Title: Urine metabolites two weeks before death versus more than 12 weeks before death in human lung cancer (negative ion mode)

Spot urine from patients with incurable lung cancer in palliative care was compared between patients whose final sample came about two weeks before death and those whose final sample came more than twelve weeks before death. The groups consist of different individuals. Time before death was assigned after death had occurred.

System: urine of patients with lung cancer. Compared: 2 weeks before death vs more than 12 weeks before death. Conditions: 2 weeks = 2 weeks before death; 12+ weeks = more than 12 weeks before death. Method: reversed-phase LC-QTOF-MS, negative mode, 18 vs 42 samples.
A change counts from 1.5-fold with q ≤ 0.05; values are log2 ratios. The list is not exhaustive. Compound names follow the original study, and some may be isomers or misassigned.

Of 241 compounds tested, 3 were higher and 5 lower in “2 weeks” than in “12+ weeks”.

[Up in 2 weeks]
Sarcosine  +1.8, q=0.001
3-Methylglutaric acid  +1.0, q=0.04
Glycyl-prolyl-hydroxyproline  +0.9, q=0.05

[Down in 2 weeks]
Dihydroxyacetone phosphate  -1.3, q=0.05
Phosphoenolpyruvic acid  -1.1, q=0.04
Creatinine  -0.9, q=0.0008
Phosphoethanolamine  -0.8, q=0.04
Gentisic acid  -0.8, q=0.05

Sarcosine and 3-methylglutaric acid are higher two weeks before death. Creatinine, a breakdown product of muscle creatine, is lower. The glycolytic intermediates dihydroxyacetone phosphate and phosphoenolpyruvic acid are also lower.